## Mesocricetus auratus Htra2 (Serine protease HTRA2 mitochondrial)

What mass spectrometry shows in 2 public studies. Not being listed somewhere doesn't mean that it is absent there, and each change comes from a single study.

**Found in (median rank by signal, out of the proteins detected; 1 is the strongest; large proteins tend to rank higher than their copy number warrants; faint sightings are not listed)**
  inferior colliculus — rank 1100 of 5000 (1 study)
  BHK-21 cells — rank 3100 of 7000 (1 study)

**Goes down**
  hamster BHK-21 fibroblast cells; 4 °C cold exposure vs 37 °C: 1.3x (n=4)